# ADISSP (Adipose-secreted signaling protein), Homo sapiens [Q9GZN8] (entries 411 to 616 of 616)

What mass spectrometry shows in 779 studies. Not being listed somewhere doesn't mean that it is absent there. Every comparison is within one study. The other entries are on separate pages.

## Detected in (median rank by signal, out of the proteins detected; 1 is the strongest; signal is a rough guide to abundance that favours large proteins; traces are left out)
• pericytes (Homo sapiens with Human immunodeficiency virus 1 with Severe acute respiratory syndrome coronavirus 2) | no. 3400 of 6500 (1 study)
• iPSC-derived midbrain progenitor cells | no. 3500 of 6700 (1 study)
• NCI-H2030 cells | no. 3500 of 6500 (2 studies, 3400 to 3500)
• HFFF-TERT fibroblasts | no. 3200 of 5700 (1 study)
• macrophages | no. 2700 of 3900 (1 study)
• tumor | no. 3400 of 6200 (1 study)
• LPS141 cells | no. 3500 of 6600 (1 study)
• pericytes (Homo sapiens with Severe acute respiratory syndrome coronavirus 2) | no. 3500 of 6500 (1 study)
• kidney tubular epithelial cells | no. 4200 of 9200 (1 study)
• adrenal gland | no. 3300 of 5600 (2 studies, 2500 to 4100)
• gastric cancer cell lines | no. 3800 of 7500 (1 study)
• neurons | no. 3300 of 5800 (1 study)
• Huh7 cells (Homo sapiens with Severe acute respiratory syndrome coronavirus 2) | no. 3400 of 5900 (2 studies, 2600 to 4100)
• CA1 region of hippocampus | no. 3300 of 5300 (1 study)
• cancer-associated fibroblasts | no. 3600 of 6400 (1 study)
• AC16 cells (Homo sapiens with Severe acute respiratory syndrome coronavirus 2) | no. 3000 of 4400 (1 study)
• HLE-B3 cells | no. 3100 of 4600 (1 study)
• HFFF-TERT fibroblasts (Homo sapiens with Vaccinia virus) | no. 3400 of 5800 (1 study)
• cervical squamous cell carcinoma cells | no. 3600 of 6300 (1 study)
• prostate cancer organoids | no. 3800 of 7100 (1 study)
• MEL202 R625G-DEG cells | no. 4000 of 7900 (1 study)
• MRC-5 cells (Homo sapiens with Simian adenovirus Y25 with Severe acute respiratory syndrome coronavirus 2) | no. 3500 of 5900 (1 study)
• tonsil | no. 3200 of 5000 (1 study)
• HFF-1 cells (Homo sapiens with Human betaherpesvirus 5) | no. 3300 of 5100 (1 study)
• thoracic aorta | no. 3800 of 6800 (1 study)
• differentiated neural progenitor cells | no. 3600 of 5900 (1 study)
• BEAS-2B cells | no. 3300 of 5100 (2 studies, 1300 to 5400)
• ARPE-19 cells | no. 3800 of 6600 (2 studies, 2200 to 5400)
• Ewing sarcoma cells | no. 4100 of 7300 (1 study)
• telencephalic organoids | no. 3700 of 5900 (1 study)
• iPSC-derived cardiac cells | no. 4000 of 6800 (1 study)
• SNU-C5 cells (Homo sapiens with Escherichia coli) | no. 4600 of 9100 (1 study)
• DKFZ-BT66 cells | no. 3600 of 5700 (1 study)
• skin tumor | no. 3900 of 6500 (1 study)
• COR-L24 cells | no. 4500 of 8500 (1 study)
• renal proximal tubular epithelial cells | no. 4200 of 7500 (1 study)
• peripheral blood AML blasts | no. 3600 of 5500 (1 study)
• 2-cell embryo | no. 3800 of 6100 (1 study)
• MCF7 and T47D cells | no. 4200 of 7400 (1 study)
• HCCLM3 cells | no. 3800 of 5800 (1 study)
• placenta barrier model | no. 4100 of 7000 (1 study)
• heart left ventricle | no. 3700 of 5500 (1 study)
• myocardium | no. 3800 of 6000 (1 study)
• GP2d cells | no. 3900 of 6200 (1 study)
• renal proximal tubular epithelial cells (Homo sapiens with BK polyomavirus) | no. 4300 of 7500 (1 study)
• lentoid bodies | no. 4700 of 8700 (1 study)
• TIG-3 cells | no. 4100 of 6700 (1 study)
• organotypic epidermis | no. 4100 of 6700 (1 study)
• enteroids | no. 4000 of 6300 (1 study)
• synovial membrane | no. 4200 of 7000 (1 study)
• endothelial colony forming cells | no. 4600 of 8300 (1 study)
• urothelial cells | no. 4400 of 7500 (1 study)
• iPSC-derived retinal pigment epithelium | no. 4500 of 7600 (1 study)
• PEO1 cells | no. 4100 of 6300 (1 study)
• urothelial cells (Homo sapiens with BK polyomavirus) | no. 4500 of 7500 (1 study)
• A549 cells (Homo sapiens with Human adenovirus C serotype 5) | no. 3900 of 5600 (1 study)
• SNU-C5 cells | no. 4700 of 8000 (1 study)
• iPSC-derived neuronal cells | no. 4600 of 7600 (1 study)
• SK-MEL-2 cells | no. 4300 of 6600 (1 study)
• A-498 cells | no. 4600 of 7400 (1 study)
• MFM223 and MDA-MB-231 cells | no. 4500 of 6900 (1 study)
• pancreas | no. 4400 of 6400 (1 study)
• A549-hACE2 cells (Homo sapiens with Severe acute respiratory syndrome coronavirus 2) | no. 4500 of 6700 (1 study)
• sperm | no. 4600 of 6800 (2 studies, 3300 to 5800)
• prefrontal cortex | no. 5200 of 8500 (1 study)
• metastatic pancreatic ductal adenocarcinoma tumor | no. 4700 of 7000 (1 study)
• TEX cells | no. 4600 of 6800 (1 study)
• A549-hACE2 cells | no. 4600 of 6700 (1 study)
• TT cells | no. 5100 of 8100 (1 study)
• KM12C cells | no. 4700 of 6800 (1 study)
• RC-K8 cells | no. 5100 of 7800 (1 study)
• OCI-Ly1 cells | no. 5100 of 7900 (1 study)
• GSC456 glioblastoma stem cells | no. 4800 of 7000 (1 study)
• D283 Med cells | no. 5700 of 9600 (1 study)
• OV231 cells | no. 5000 of 7200 (1 study)
• foreskin fibroblasts | no. 5000 of 7200 (1 study)
• colon organoids | no. 5200 of 7500 (1 study)
• HFFF-TERT fibroblasts (Homo sapiens with Human betaherpesvirus 5) | no. 5400 of 7800 (1 study)
• embryoid bodies | no. 6000 of 9500 (1 study)
• KYSE-270 cells | no. 5700 of 8300 (1 study)

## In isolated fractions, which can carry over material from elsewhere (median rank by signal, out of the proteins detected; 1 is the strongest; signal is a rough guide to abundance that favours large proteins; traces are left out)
• LS1034 cells, culture medium | no. 580 of 5700 (1 study)
• SW480 cells, culture medium | no. 1000 of 5100 (1 study)
• MDA-MB-231 cells, cytosol | no. 1200 of 4200 (1 study)
• HEK293F cells, cytoplasm | no. 1400 of 5700 (1 study)
• NGP cells, plasma membrane | no. 1600 of 5500 (1 study)
• IMR-90 cells, soluble fraction | no. 1800 of 7100 (1 study)
• A549 cells, late endosomes (Homo sapiens with Influenza A virus) | no. 2000 of 7200 (1 study)

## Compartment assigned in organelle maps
• cytosol (UniProt gives secreted) | HEK293 cells, SGBS adipocytes, SGBS preadipocytes, iNeurons, A549 cells

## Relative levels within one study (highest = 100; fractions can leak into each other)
• pleura cancer cell lines 100, haematopoietic and lymphoid cancer cell lines 86, soft tissue cancer cell lines 84, biliary tract cancer cell lines 84, down to upper aerodigestive tract cancer cell lines 32
• HCC1569 cells 100, SK-BR-3 cells 83, LCC2 cells 74, HCC1954 cells 71, down to HCC70 cells 51
• Kupffer cells 100, liver sinusoidal endothelial cells 37, hepatic stellate cells 10
• HT-29 cells 100, induced pluripotent stem cells 47, RKO cells 36
• OCI-AML5 cells 100, U-937 cells 82, OCI-AML2 cells 76, SIG-M5 cells 67, down to ML-2 cells 8
• SH-4 cells 100, SK-MEL-3 cells 99, RPMI-7951 cells 79, G-361 cells 69, down to SK-MEL-1 cells 26
• COR-L24 cells 100, TT cells 60, KYSE-270 cells 36, SU.86.86 cells 23
• HLE cells 100, PH5CH hepatocytes 99, HuH-1 cells 74, HLF cells 73, down to PLC/PRF/5 cells 29
• NCI-H1975 cells 100, MCF7 cells 79, A431 cells 54, SK-MEL-147 cells 49, down to NCI-H2030 cells 25
• MIA PaCa-2 cells 100, Panc 10.05 cells 100, HPAC cells 82, AsPC-1 cells 59, down to PANC-1 cells 39
• PH5CM-LTb1 cells 100, PH5CH-LTm cells 89, HLE cells 67, PH5CH cells 66, down to PLC/PRF/5 cells 20
• ES-2 cells 100, SK-OV-3 cells 90, IGROV1 cells 78, OVSAHO cells 73, down to NIH:OVCAR-3 cells 25
• fractions of neural stem cells: cytosol 100, whole 88, nucleus 37
• MOLM-16 cells 100, K562 cells 59, NOMO-1 cells 32
• fractions of HEK293T cells: REEP5-positive ER membrane vesicles 100, microsomes 56, whole 48

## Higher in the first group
• 22Rv1 prostate cancer cells vs benign RWPE-1 cells, both in MEM [human 22Rv1 prostate cancer cells vs human RWPE-1 benign prostate epithelial cells]: 1.7x (n=3)
• 24 h after induction vs uninduced, both DMSO vehicle [chromatin fraction of human BLaER1 cells]: 2.3x (n=3)
• conversion into adipocyte-like cells vs non-converted fibroblasts [normal human dermal fibroblasts cultured in vitro]: 2.5x (n=6)
• rosiglitazone vs solvent control [adipocytes differentiated in culture from stromal vascular fraction cells of human subcutaneous adipose tissue]: 2.3x (n=7)
• STIL vs FOXJ1-negative epithelium [laser-microdissected epithelial cells from human fallopian tube lesions and high-grade serous carcinoma]: 1.6x (n=8)
• invasive carcinoma vs FOXJ1-negative epithelium [laser-microdissected epithelial cells from human fallopian tube lesions and high-grade serous carcinoma]: 2x (n=6)
• MG132 vs DMSO in cysteine-free medium [human HEK293T cells]: 1.9x (n=4)
• HNF4A DNA-binding domain deletion vs wild type, at day 9 [hepatic progenitor cells (day 9 of differentiation) derived from human embryonic stem cells]: 1.6x (n=4)
• HNF4A DNA-binding domain deletion vs wild type, at day 16 [immature hepatocytes (day 16 of differentiation) derived from human embryonic stem cells]: 1.5x (n=4)
• Ngn2-induced neurons (18 days) vs hiPSCs [human hiPSC-derived Ngn2-induced neurons vs human hiPSCs]: 4.9x (n=2)
• iPSC 201B7 vs parental dermal fibroblasts [human induced pluripotent stem cells 201B7 vs human dermal fibroblasts HDF1388 in culture]: 1.6x (n=3)
• passage 0 vs day 17 of differentiation [human induced pluripotent stem cells differentiated into keratinocytes in culture]: 1.9x (n=5)
• imatinib-resistant ImR vs parental K562, both drug-free [human K562 chronic myeloid leukemia cells and their imatinib-resistant derivative ImR]: 1.3x (n=4)
• severe alcohol-related hepatitis vs healthy liver [RIPA-soluble protein fraction of human liver tissue]: 1.7x (n=11)
• LNCaP prostate cancer cells vs benign RWPE-1 cells, both in MEM [human LNCaP prostate cancer cells vs human RWPE-1 benign prostate epithelial cells]: 1.8x (n=3)
• palbociclib (7 days) vs DMSO, in serum-containing medium [human MDA-MB-231 breast cancer cells]: 1.3x (n=2)
• palbociclib (7 days) vs DMSO, serum-free medium for the last 24 h [human MDA-MB-231 breast cancer cells]: 1.7x (n=3)
• palbociclib (7 days) vs DMSO [serum-free culture medium of human MDA-MB-231 breast cancer cells]: 1.5x (n=3)
• actinomycin D (18 h) vs untreated [human MDA-MB-231 breast cancer cells]: 2x (n=5)
• PC3 prostate cancer cells vs benign RWPE-1 cells, both in MEM [human PC3 prostate cancer cells vs human RWPE-1 benign prostate epithelial cells]: 3.3x (n=3)
• 48 h after enzymatic dissociation vs undissociated monolayer [human induced pluripotent stem cell-derived retinal pigment epithelium monolayers]: 1.6x (n=3)
• palbociclib alone (enlarged) vs palbociclib plus Torin1 for 6 days [human RPE1 cells arrested in G1 with palbociclib]: 1.3x (n=3)
• enlarged cells vs contact-inhibited cells, both in palbociclib for 6 days [human RPE1 cells arrested in G1 with palbociclib]: 1.8x (n=3)
• 2 days after wounding vs 1 day after wounding [full-thickness skin biopsies from leg wounds of healthy older adults]: 1.6x (n=14)
• 7 days after wounding vs 1 day after wounding [full-thickness skin biopsies from leg wounds of healthy older adults]: 1.3x (n=14)
• periprosthetic joint infection vs non-infectious arthroplasty failure [sonicate fluid from arthroplasty components removed at revision surgery from people]: 2.5x (n=24)
• TNF plus cycloheximide (24 h) vs before treatment [culture supernatant of human THP-1 cells]: 1.8x (n=4)
• reconditioning with whole blood vs decellularized [tissue-engineered human veins]: 1.9x (n=15)

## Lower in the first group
• triple-negative breast tumor vs matched adjacent non-tumor tissue [surgically resected breast tissue from patients with triple-negative breast cancer]: 1.9x (n=9)
• FBL knockdown vs scrambled control, 96 h [cultured human cells]: 1.3x (n=3)
• embryoid body differentiation vs undifferentiated stem cells [embryoid bodies differentiated from human HS980 embryonic stem cells vs human HS980 embryonic stem cells]: 1.6x (n=3)
• gefitinib-resistant HCC827/GR vs parental HCC827 [human HCC827 lung adenocarcinoma cells]: 1.7x (n=3)
• MRPS27 knockout vs wild type [human HEK293 cells]: 1.5x (n=4)
• COX6B1 knockout vs wild type [human HEK293 cells]: 1.9x (n=3)
• ATP5F1B knockout vs wild type [human HEK293 cells]: 2.2x (n=3)
• chronic heat stress 39 °C for 1 day vs 37 °C, wild type [human HEK293T cells]: 1.5x (n=3)
• chronic heat stress 39 °C for 4 days vs 37 °C, wild type [human HEK293T cells]: 1.6x (n=3)
• chronic heat stress 39 °C for 4 days vs 37 °C, Hsp90α knockout [human HEK293T cells]: 1.7x (n=3)
• chronic heat stress 39 °C for 4 days vs 37 °C, Hsp90β knockout [human HEK293T cells]: 1.6x (n=3)
• cPDS vs untreated [human HEK293T cells]: 1.6x (n=5)
• HCMV infection (48 h) vs mock, in ZAP knockout cells [human HFF-1 foreskin fibroblasts]: 1.7x (n=4)
• miR-940 overexpression vs control pre-miR transfection [human HT-1080 fibrosarcoma cells]: 1.8x (n=4)
• PSTK knockout vs wild type, both treated with BSO [human HT-1080 cells]: 1.9x (n=5)
• 50 µM mitragynine (24 h) vs DMSO vehicle [human HT-29 colorectal adenocarcinoma cells]: 3.1x (n=5)
• day 7 vs day 0 of differentiation [human imBMEP-A immortalized bone marrow erythroid progenitor cells]: 1.7x (n=8)
• induced hepatocytes vs iPSCs, both control [induced hepatocytes differentiated from human iPSCs in culture vs human induced pluripotent stem cells]: quantified only in iPSC control (n=5)
• day 60 vs day 5 of maturation, wild type [human iPSC-derived cardiomyocytes]: 7.7x (n=3)
• day 60 vs day 5 of maturation, cTnC D65A mutant [human iPSC-derived cardiomyocytes]: 10x (n=3)
• day 17 of differentiation vs day 0 [human induced pluripotent stem cells differentiated into keratinocytes in culture]: 4.9x (n=5)
• day 3 vs day 0 of doxycycline-induced NGN3 differentiation [human NGN3-inducible iPSC-derived neurons (NGN3m line) differentiated in culture]: 1.6x (n=3)
• day 5 vs day 0 of doxycycline-induced NGN3 differentiation [human NGN3-inducible iPSC-derived neurons (NGN3m line) differentiated in culture]: 1.8x (n=3)
• day 7 of differentiation vs day 0 iPSCs [human Ff-I01 iPSCs differentiated into hepatocyte-like cells in 2D culture]: 4.2x (n=3)
• day 9 of differentiation vs day 0 iPSCs [human Ff-I01 iPSCs differentiated into hepatocyte-like cells in 2D culture]: 6x (n=3)
• day 11 of differentiation vs day 0 iPSCs [human Ff-I01 iPSCs differentiated into hepatocyte-like cells in 2D culture]: 10x (n=3)
• day 13 of differentiation vs day 0 iPSCs [human Ff-I01 iPSCs differentiated into hepatocyte-like cells in 2D culture]: 16x (n=3); this study has 2 more such comparisons
• apical-out suspension culture vs Matrigel culture, both in differentiation medium for 6 days [human jejunal enteroids derived from adult stem cells]: 1.6x (n=4)
• chronic BRAF-inhibitor resistant vs parental, both DMSO-treated [human K029A melanoma cells]: 1.4x (n=3)
• differentiation day 3 (72 h) vs proliferating myoblasts (day -1) [immortalized human KM155C25 skeletal muscle satellite cells]: 1.4x (n=3)
• differentiation day 4 (96 h) vs proliferating myoblasts (day -1) [immortalized human KM155C25 skeletal muscle satellite cells]: 1.5x (n=3)
• 10 nM R1881 vs ethanol vehicle [human LNCaP cells grown in charcoal-stripped serum medium]: 2x (n=3)
• M1 macrophages vs monocytes [monocyte-derived myeloid cells from healthy human blood donors vs monocytes from healthy human blood donors]: 2.5x (n=3)
• M2 macrophages vs monocytes [monocyte-derived myeloid cells from healthy human blood donors vs monocytes from healthy human blood donors]: 2.4x (n=3)
• TGF-β1 (10 days) vs untreated [human MCF10A cells]: 1.3x (n=2)
• co-culture with neural progenitor cells vs spheroids alone [human MCF-7 breast cancer cells FACS-sorted from 3D spheroids]: 1.4x (n=4)
• PMA (96 h) vs untreated [human MO3.13 oligodendroglial cell line]: 1.8x (n=3)
• 500 nM brequinar (7 days) vs DMSO [human PaTu-8902 pancreatic cancer cells]: 1.9x (n=3)
• 5 uM brequinar (7 days) vs DMSO [human PaTu-8902 pancreatic cancer cells]: 1.7x (n=3)
• CTCF degradation by IAA (24 h) vs untreated [human SEM B-cell acute lymphoblastic leukemia cells carrying an auxin-inducible degron on CTCF]: 1.3x (n=3)
• CTCF degradation by IAA (48 h) vs untreated [human SEM B-cell acute lymphoblastic leukemia cells carrying an auxin-inducible degron on CTCF]: 1.5x (n=3)
• retinoic acid (7 days) vs vehicle [human SH-SY5Y neuroblastoma cells]: quantified only in vehicle 7 d (n=3)
• differentiated vs undifferentiated, wild type [human SH-SY5Y neuroblastoma cells]: 1.9x (n=3)
• retinoic acid in 10% FBS for 6 days vs undifferentiated [human SH-SY5Y neuroblastoma cells]: 2.7x (n=3)
• retinoic acid in 3% FBS for 6 days vs undifferentiated [human SH-SY5Y neuroblastoma cells]: 2.8x (n=3)
• PMA-differentiated M0 macrophages vs undifferentiated THP-1 monocytes [PMA-differentiated human THP-1 macrophages vs human THP-1 cells]: 3.2x (n=3)
• BAP1 overexpression vs control [trophoblast organoids derived from human trophoblast stem cells]: 1.5x (n=3)
• prostratin vs untreated [human U1 promonocytic cells latently infected with HIV-1]: 1.4x (n=3)

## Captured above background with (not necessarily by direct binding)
• RPN11-biotin pull-down vs untagged wild-type control, not crosslinked [streptavidin pull-downs from human HCT116 cells]: quantified only in RPN11 bait (n=2)
• PP1alpha pull-down vs GFP alone [Strep-Tactin pull-downs from human HEK293 Flp-In T-REx cells stably expressing Strep-HA tagged bait proteins]: quantified only in PP1alpha bait (n=3)
• PPP1CA-FLAG pull-down (non-targeting siRNA) vs empty FLAG vector [anti-FLAG pull-downs from human HEK293T cells]: quantified only in PPP1CA siCTRL (n=3)
• PPP1CA-FLAG pull-down (URI1 siRNA) vs empty FLAG vector [anti-FLAG pull-downs from human HEK293T cells]: quantified only in PPP1CA siURI1 (n=3)
• FLAG-USP19 pull-down vs FLAG-MXRA8 pull-down [anti-FLAG pull-downs from human HEK293T cells]: quantified only in USP19 bait (n=4)
• TRIM24 pull-down vs IgG [RIME pull-downs from human MCF-7 cells]: quantified only in MCF-7 TRIM24 (n=4)
• His6-Max pull-down vs His6-GFP control pull-down [His6-tagged bait pull-downs on m-IMAC columns from human MCF-7 cell lysate]: 3.2x (n=3, technical repeats)

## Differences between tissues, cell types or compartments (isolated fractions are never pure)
• primary adipocytes vs stromal vascular fraction [Homo sapiens]: 2.5x higher (n=7)
• density fraction 4 (endo-lysosomal-enriched EVs) vs fraction 1 (plasma membrane-enriched EVs) [extracellular vesicles isolated by density gradient from postmortem brain tissue of individuals with Alzheimer's disease]: 2.3x lower (n=8)
• density fraction 7 (mitochondria-enriched EVs) vs fraction 4 (endo-lysosomal-enriched EVs) [extracellular vesicles isolated by density gradient from postmortem brain tissue of individuals with Alzheimer's disease]: 1.9x lower (n=8)
• nucleus vs cytosol, resting cells [Homo sapiens CD4+ T cells]: 3.2x lower (n=3)
• membrane/organelle fraction vs cytosol, resting cells [Homo sapiens CD4+ T cells]: 2.5x lower (n=3)
• isolated cerebral vessels vs bulk cortical tissue [cortical brain tissue of healthy adult humans]: 2.1x lower (n=4)
• nucleus vs cytoplasm in mock-infected cells [Homo sapiens cultured cells]: 11x lower (n=4)
• FOXJ1-positive vs FOXJ1-negative epithelium [laser-microdissected epithelial cells from human fallopian tube lesions and high-grade serous carcinoma]: 1.7x lower (n=25)
• nuclear fraction vs cytoplasmic fraction [Homo sapiens HEK293F cells]: 3x lower (n=4)
• HepG2 cells vs PH5CH hepatocytes [Homo sapiens]: 1.7x lower (n=3)
• HT-29 cells vs iPSCs [Homo sapiens]: 2.1x higher (n=3)
• neurites vs somata, wild-type ZNF804A [Homo sapiens iPSC-derived cortical neurons]: 1.9x higher (n=5)
• 100,000 g pellet vs 10,000 g pellet [extracellular vesicles from conditioned medium of human Jurkat cells]: 2x higher (n=3)
• KURAMOCHI vs OVSAHO cells [Homo sapiens]: 1.9x lower (n=6)
• KURAMOCHI vs NIHOVCAR3 cells [Homo sapiens]: 1.5x higher (n=6)
• KURAMOCHI vs CAOV3 cells [Homo sapiens]: 1.7x lower (n=6)
• monocytes vs CD8+ T cells [Homo sapiens]: quantified only in Monocytes (n=4)
• nucleus vs whole cell input [human neural stem cells]: 2.1x lower (n=4)
• nucleus vs cytosol [human neural stem cells]: 2.5x lower (n=4)

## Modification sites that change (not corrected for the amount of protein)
• S165 phosphorylation (Q9GZN8): hypoxia and glucose deprivation vs normoxia and glucose-replete [human T24 bladder cancer cells]: 7.3x higher (n=3)